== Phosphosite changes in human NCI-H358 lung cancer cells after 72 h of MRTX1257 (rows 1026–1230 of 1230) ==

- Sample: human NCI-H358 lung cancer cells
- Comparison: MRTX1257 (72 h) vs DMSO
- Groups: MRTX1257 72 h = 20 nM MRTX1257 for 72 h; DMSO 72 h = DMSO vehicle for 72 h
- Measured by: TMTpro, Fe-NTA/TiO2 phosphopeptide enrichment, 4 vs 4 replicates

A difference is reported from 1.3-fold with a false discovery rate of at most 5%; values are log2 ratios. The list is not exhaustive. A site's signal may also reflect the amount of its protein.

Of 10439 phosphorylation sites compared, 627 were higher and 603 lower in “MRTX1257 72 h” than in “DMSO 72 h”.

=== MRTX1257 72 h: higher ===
- TSC2 S1411 Tuberin [P49815]  +0.5
- PRR12 T738 Proline-rich protein 12 [Q9ULL5]  +0.5
- ANK3 S39 Ankyrin-3 [Q12955]  +0.5
- DENND4C S1296 DENN domain-containing protein 4C [Q5VZ89]  +0.5
- UBL4A S90 Ubiquitin-like protein 4A [P11441]  +0.5
- LASP1 T104 LIM and SH3 domain protein 1 [Q14847]  +0.5
- ARHGAP32 T1236 Rho GTPase-activating protein 32 [A7KAX9]  +0.5
- SIPA1L1 S1151 Signal-induced proliferation-associated 1-like protein 1 [O43166]  +0.5
- POGZ S445 Pogo transposable element with ZNF domain [Q7Z3K3]  +0.5
- C2CD5 T314 C2 domain-containing protein 5 [Q86YS7]  +0.5
- MISP3 S91 Uncharacterized protein MISP3 [Q96FF7]  +0.5
- ADD3 S677 Gamma-adducin [Q9UEY8]  +0.5
- CAP2 S309 Adenylyl cyclase-associated protein 2 [P40123]  +0.5
- SIPA1L1 T239 Signal-induced proliferation-associated 1-like protein 1 [O43166]  +0.5
- KCTD2 S33 BTB/POZ domain-containing protein KCTD2 [Q14681]  +0.5
- PI4KB S511 Phosphatidylinositol 4-kinase beta [Q9UBF8]  +0.5
- MAP7D2 S290 MAP7 domain-containing protein 2 [Q96T17]  +0.5
- RAB11FIP1 S529 Rab11 family-interacting protein 1 [Q6WKZ4]  +0.5
- MYLK T335 Myosin light chain kinase, smooth muscle [Q15746]  +0.5
- PIEZO1 T734 Piezo-type mechanosensitive ion channel component 1 [Q92508]  +0.5
- FBRSL1 S937 Fibrosin-1-like protein [Q9HCM7]  +0.5
- HIPK1 S1200 Homeodomain-interacting protein kinase 1 [Q86Z02]  +0.5
- MAP3K7 S459 Mitogen-activated protein kinase kinase kinase 7 [O43318]  +0.5
- PHLDB1 S404 Pleckstrin homology-like domain family B member 1 [Q86UU1]  +0.5
- NFATC1 S261 Nuclear factor of activated T-cells, cytoplasmic 1 [O95644]  +0.5
- MAP1A S2617 Microtubule-associated protein 1A [P78559]  +0.5
- FARP1 T24 FERM, ARHGEF and pleckstrin domain-containing protein 1 [Q9Y4F1]  +0.5
- GLIS2 S54 Zinc finger protein GLIS2 [Q9BZE0]  +0.5
- PEAK1 S572 Inactive tyrosine-protein kinase PEAK1 [Q9H792]  +0.5
- PCYT1A S319 Choline-phosphate cytidylyltransferase A [P49585]  +0.5
- TNIK S548 TRAF2 and NCK-interacting protein kinase [Q9UKE5]  +0.5
- PPP1R12C S453 Protein phosphatase 1 regulatory subunit 12C [Q9BZL4]  +0.5
- TJP1 S912 Tight junction protein 1 [Q07157]  +0.4
- TXNRD3 S42 Thioredoxin reductase 3 [Q86VQ6]  +0.4
- PKP4 S231 Plakophilin-4 [Q99569]  +0.4
- TSC2 S1449 Tuberin [P49815]  +0.4
- TACC2 S2317 Transforming acidic coiled-coil-containing protein 2 [O95359]  +0.4
- RFX7 S299 DNA-binding protein RFX7 [Q2KHR2]  +0.4
- AFAP1L2 T635 Actin filament-associated protein 1-like 2 [Q8N4X5]  +0.4
- RAPGEF1 S281 Rap guanine nucleotide exchange factor 1 [Q13905]  +0.4
- PHACTR2 T25 Phosphatase and actin regulator 2 [O75167]  +0.4
- MPRIP S292 Myosin phosphatase Rho-interacting protein [Q6WCQ1]  +0.4
- KRT19 S72 Keratin, type I cytoskeletal 19 [P08727]  +0.4
- PRRC2A T782 Protein PRRC2A [P48634]  +0.4
- GAREM1 S759 GRB2-associated and regulator of MAPK protein 1 [Q9H706]  +0.4
- PCNX3 S287 Pecanex-like protein 3 [Q9H6A9]  +0.4
- SPECC1L S832 Cytospin-A [Q69YQ0]  +0.4
- SEC62 T158 Translocation protein SEC62 [Q99442]  +0.4
- KIF1C T1083 Kinesin-like protein KIF1C [O43896]  +0.4
- STK11IP S404 Serine/threonine-protein kinase 11-interacting protein [Q8N1F8]  +0.4
- LMNA T19 Prelamin-A/C [P02545]  +0.4
- CRIP1 Y12 Cysteine-rich protein 1 [P50238]  +0.4
- PRKCD S645 Protein kinase C delta type [Q05655]  +0.4
- TXNRD3 S32 Thioredoxin reductase 3 [Q86VQ6]  +0.4
- LIMA1 S225 LIM domain and actin-binding protein 1 [Q9UHB6]  +0.4
- MYO9A S1299 Unconventional myosin-IXa [B2RTY4]  +0.4
- DSP S22 Desmoplakin [P15924]  +0.4
- KIF1C S1033 Kinesin-like protein KIF1C [O43896]  +0.4
- TJP2 S174 Tight junction protein 2 [Q9UDY2]  +0.4
- SCEL S289 Sciellin [O95171]  +0.4
- WIZ T989 Protein Wiz [O95785]  +0.4
- NCOR1 S1111 Nuclear receptor corepressor 1 [O75376]  +0.4
- MFSD6 S733 Major facilitator superfamily domain-containing protein 6 [Q6ZSS7]  +0.4
- NRBP2 T409 Nuclear receptor-binding protein 2 [Q9NSY0]  +0.4
- MYO9B T1346 Unconventional myosin-IXb [Q13459]  +0.4
- CNNM3 S700 Metal transporter CNNM3 [Q8NE01]  +0.4
- MYO9B S1242 Unconventional myosin-IXb [Q13459]  +0.4
- VCL Y822 Vinculin [P18206]  +0.4
- REPS2 T479 RalBP1-associated Eps domain-containing protein 2 [Q8NFH8]  +0.4
- SIPA1L3 S158 Signal-induced proliferation-associated 1-like protein 3 [O60292]  +0.4
- NCOA2 S29 Nuclear receptor coactivator 2 [Q15596]  +0.4
- TP53BP1 S1114 TP53-binding protein 1 [Q12888]  +0.4
- PEAK1 S837 Inactive tyrosine-protein kinase PEAK1 [Q9H792]  +0.4
- PPP1R16A S418 Protein phosphatase 1 regulatory subunit 16A [Q96I34]  +0.4
- CXXC5 T53 CXXC-type zinc finger protein 5 [Q7LFL8]  +0.4
- TJP2 T1054 Tight junction protein 2 [Q9UDY2]  +0.4
- PHF12 S662 PHD finger protein 12 [Q96QT6]  +0.4
- TCEAL4 S102 Transcription elongation factor A protein-like 4 [Q96EI5]  +0.4
- CIC S1082 Protein capicua homolog [Q96RK0]  +0.4
- PRRC2C T2682 Protein PRRC2C [Q9Y520]  +0.4
- FOXR2 S139 Forkhead box protein R2 [Q6PJQ5]  +0.4
- SRRM2 S353 Serine/arginine repetitive matrix protein 2 [Q9UQ35]  +0.4
- PPP1R14C S25 Protein phosphatase 1 regulatory subunit 14C [Q8TAE6]  +0.4
- DOK1 S460 Docking protein 1 [Q99704]  +0.4
- TBC1D14 S688 TBC1 domain family member 14 [Q9P2M4]  +0.4
- NUMA1 S1757 Nuclear mitotic apparatus protein 1 [Q14980]  +0.4
- NAV1 S763 Neuron navigator 1 [Q8NEY1]  +0.4
- CHAMP1 S405 Chromosome alignment-maintaining phosphoprotein 1 [Q96JM3]  +0.4
- VGLL4 S149 Transcription cofactor vestigial-like protein 4 [Q14135]  +0.4
- CIC S1405 Protein capicua homolog [Q96RK0]  +0.4
- KIF13A S1698 Kinesin-like protein KIF13A [Q9H1H9]  +0.4
- FAM114A1 S2 Protein NOXP20 [Q8IWE2]  +0.4
- ARHGAP35 S980 Rho GTPase-activating protein 35 [Q9NRY4]  +0.4
- TRIM3 S437 Tripartite motif-containing protein 3 [O75382]  +0.4
- RBL2 S1068 Retinoblastoma-like protein 2 [Q08999]  +0.4
- EPS8L1 T187 Epidermal growth factor receptor kinase substrate 8-like protein 1 [Q8TE68]  +0.4
- ARHGAP35 S1179 Rho GTPase-activating protein 35 [Q9NRY4]  +0.4
- SEC16A S314 Protein transport protein Sec16A [O15027]  +0.4
- TNIK S707 TRAF2 and NCK-interacting protein kinase [Q9UKE5]  +0.4
- NUMB S634 Protein numb homolog [P49757]  +0.4
- EIF4ENIF1 S138 Eukaryotic translation initiation factor 4E transporter [Q9NRA8]  +0.4
- EIF4ENIF1 S136 Eukaryotic translation initiation factor 4E transporter [Q9NRA8]  +0.4
- LMNB2 S5 Lamin-B2 [Q03252]  +0.4
- SHROOM3 S1662 Protein Shroom3 [Q8TF72]  +0.4
- MRTFA S511 Myocardin-related transcription factor A [Q969V6]  +0.4
- EYA1 S314 Protein phosphatase EYA1 [Q99502]  +0.4
- PATJ S459 InaD-like protein [Q8NI35]  +0.4
- PEAK1 S730 Inactive tyrosine-protein kinase PEAK1 [Q9H792]  +0.4
- TTC7A S51 Tetratricopeptide repeat protein 7A [Q9ULT0]  +0.4
- TBC1D10A S383 TBC1 domain family member 10A [Q9BXI6]  +0.4
- SPTBN2 S2171 Spectrin beta chain, non-erythrocytic 2 [O15020]  +0.4
- SOX5 T131 Transcription factor SOX-5 [P35711]  +0.4
- ZDHHC5 S621 Palmitoyltransferase ZDHHC5 [Q9C0B5]  +0.4
- CADPS2 S58 Calcium-dependent secretion activator 2 [Q86UW7]  +0.4

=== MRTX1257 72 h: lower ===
- SCAF11 S533 Protein SCAF11 [Q99590]  -0.5
- BRCA1 S114 Breast cancer type 1 susceptibility protein [P38398]  -0.5
- CCDC82 S131 Coiled-coil domain-containing protein 82 [Q8N4S0]  -0.5
- SRP72 S621 Signal recognition particle subunit SRP72 [O76094]  -0.5
- GINS2 S182 DNA replication complex GINS protein PSF2 [Q9Y248]  -0.4
- RGS3 S752 Regulator of G-protein signaling 3 [P49796]  -0.4
- SLTM S912 SAFB-like transcription modulator [Q9NWH9]  -0.4
- MAP1B S1427 Microtubule-associated protein 1B [P46821]  -0.4
- MAP2K2 T394 Dual specificity mitogen-activated protein kinase kinase 2 [P36507]  -0.4
- STMN1 S25 Stathmin [P16949]  -0.4
- RECQL4 S251 ATP-dependent DNA helicase Q4 [O94761]  -0.4
- PTPN12 T509 Tyrosine-protein phosphatase non-receptor type 12 [Q05209]  -0.4
- IRS1 S1100 Insulin receptor substrate 1 [P35568]  -0.4
- MCMBP S298 Mini-chromosome maintenance complex-binding protein [Q9BTE3]  -0.4
- CEP350 S1807 Centrosome-associated protein 350 [Q5VT06]  -0.4
- RNASEH1 S76 Ribonuclease H1 [O60930]  -0.4
- PLEKHG3 S76 Pleckstrin homology domain-containing family G member 3 [A1L390]  -0.4
- ELL2 S305 RNA polymerase II elongation factor ELL2 [O00472]  -0.4
- UBR4 S181 E3 ubiquitin-protein ligase UBR4 [Q5T4S7]  -0.4
- PGK1 S203 Phosphoglycerate kinase 1 [P00558]  -0.4
- CENPO S35 Centromere protein O [Q9BU64]  -0.4
- PLEKHG3 S640 Pleckstrin homology domain-containing family G member 3 [A1L390]  -0.4
- DYNC1LI1 S405 Cytoplasmic dynein 1 light intermediate chain 1 [Q9Y6G9]  -0.4
- SYNRG S752 Synergin gamma [Q9UMZ2]  -0.4
- MYO19 S685 Unconventional myosin-XIX [Q96H55]  -0.4
- RNF213 S2273 E3 ubiquitin-protein ligase RNF213 [Q63HN8]  -0.4
- SRSF8 T25 Serine/arginine-rich splicing factor 8 [Q9BRL6]  -0.4
- SLTM S543 SAFB-like transcription modulator [Q9NWH9]  -0.4
- EHBP1 S295 EH domain-binding protein 1 [Q8NDI1]  -0.4
- TJP2 S244 Tight junction protein 2 [Q9UDY2]  -0.4
- KIAA1191 S182 Putative monooxygenase p33MONOX [Q96A73]  -0.4
- ARHGEF6 S225 Rho guanine nucleotide exchange factor 6 [Q15052]  -0.4
- PKP3 S313 Plakophilin-3 [Q9Y446]  -0.4
- PRRC2A S380 Protein PRRC2A [P48634]  -0.4
- NEDD4L S475 E3 ubiquitin-protein ligase NEDD4-like [Q96PU5]  -0.4
- EML3 S156 Echinoderm microtubule-associated protein-like 3 [Q32P44]  -0.4
- OSBPL10 S64 Oxysterol-binding protein-related protein 10 [Q9BXB5]  -0.4
- MAP1B T1633 Microtubule-associated protein 1B [P46821]  -0.4
- SRCAP S2869 Helicase SRCAP [Q6ZRS2]  -0.4
- KSR1 S406 Kinase suppressor of Ras 1 [Q8IVT5]  -0.4
- NOLC1 S563 Nucleolar and coiled-body phosphoprotein 1 [Q14978]  -0.4
- BRD7 S279 Bromodomain-containing protein 7 [Q9NPI1]  -0.4
- EIF4EBP1 T70 Eukaryotic translation initiation factor 4E-binding protein 1 [Q13541]  -0.4
- PAICS S107 Bifunctional phosphoribosylaminoimidazole carboxylase/phosphoribosylaminoimidazole succinocarboxamide synthetase [P22234]  -0.4
- PLK4 S378 Serine/threonine-protein kinase PLK4 [O00444]  -0.4
- TES S168 Testin [Q9UGI8]  -0.4
- RTN4 S181 Reticulon-4 [Q9NQC3]  -0.4
- PRRC2A S1219 Protein PRRC2A [P48634]  -0.4
- ARHGAP1 S51 Rho GTPase-activating protein 1 [Q07960]  -0.4
- EIF5B S113 Eukaryotic translation initiation factor 5B [O60841]  -0.4
- LRRFIP1 S521 Leucine-rich repeat flightless-interacting protein 1 [Q32MZ4]  -0.4
- CCDC86 T65 Coiled-coil domain-containing protein 86 [Q9H6F5]  -0.4
- AP3D1 S658 AP-3 complex subunit delta-1 [O14617]  -0.4
- PARP10 S431 Protein mono-ADP-ribosyltransferase PARP10 [Q53GL7]  -0.4
- PSMA1 S14 Proteasome subunit alpha type-1 [P25786]  -0.4
- ZC3H11A S108 Zinc finger CCCH domain-containing protein 11A [O75152]  -0.4
- PSMD1 T273 26S proteasome non-ATPase regulatory subunit 1 [Q99460]  -0.4
- EIF4B T420 Eukaryotic translation initiation factor 4B [P23588]  -0.4
- SEMA4B S809 Semaphorin-4B [Q9NPR2]  -0.4
- RAD54L2 T1260 Helicase ARIP4 [Q9Y4B4]  -0.4
- EEF1D S162 Elongation factor 1-delta [P29692]  -0.4
- NAA10 S205 N-alpha-acetyltransferase 10 [P41227]  -0.4
- FAM83G S356 Protein FAM83G [A6ND36]  -0.4
- KIAA1671 T462 Uncharacterized protein KIAA1671 [Q9BY89]  -0.4
- EZH2 T367 Histone-lysine N-methyltransferase EZH2 [Q15910]  -0.4
- SLC9A1 S703 Sodium/hydrogen exchanger 1 [P19634]  -0.4
- HIRIP3 T84 HIRA-interacting protein 3 [Q9BW71]  -0.4
- LSM11 S21 U7 snRNA-associated Sm-like protein LSm11 [P83369]  -0.4
- RAPGEF6 S1094 Rap guanine nucleotide exchange factor 6 [Q8TEU7]  -0.4
- RIF1 S2393 Telomere-associated protein RIF1 [Q5UIP0]  -0.4
- DYNC1LI2 S194 Cytoplasmic dynein 1 light intermediate chain 2 [O43237]  -0.4
- HTT S2934 Huntingtin [P42858]  -0.4
- UBA1 S46 Ubiquitin-like modifier-activating enzyme 1 [P22314]  -0.4
- PRKAA1 S496 5'-AMP-activated protein kinase catalytic subunit alpha-1 [Q13131]  -0.4
- RCOR1 S260 REST corepressor 1 [Q9UKL0]  -0.4
- EIF4G3 S1409 Eukaryotic translation initiation factor 4 gamma 3 [O43432]  -0.4
- TOMM34 S186 Mitochondrial import receptor subunit TOM34 [Q15785]  -0.4
- LYAR S258 Cell growth-regulating nucleolar protein [Q9NX58]  -0.4
- NUP88 S50 Nuclear pore complex protein Nup88 [Q99567]  -0.4
- CHD1 S1677 Chromodomain-helicase-DNA-binding protein 1 [O14646]  -0.4
- ACIN1 T682 Apoptotic chromatin condensation inducer in the nucleus [Q9UKV3]  -0.4
- MVB12A S232 Multivesicular body subunit 12A [Q96EY5]  -0.4
- ZBTB21 S345 Zinc finger and BTB domain-containing protein 21 [Q9ULJ3]  -0.4
- HIRIP3 S530 HIRA-interacting protein 3 [Q9BW71]  -0.4
- SH3D19 S275 SH3 domain-containing protein 19 [Q5HYK7]  -0.4
- EXOSC9 S306 Exosome complex component RRP45 [Q06265]  -0.4
- LMNA S392 Prelamin-A/C [P02545]  -0.4
- NEDD1 S516 Protein NEDD1 [Q8NHV4]  -0.4
- USP36 S742 Ubiquitin carboxyl-terminal hydrolase 36 [Q9P275]  -0.4
- DCUN1D5 S9 DCN1-like protein 5 [Q9BTE7]  -0.4
- SGPP1 S112 Sphingosine-1-phosphate phosphatase 1 [Q9BX95]  -0.4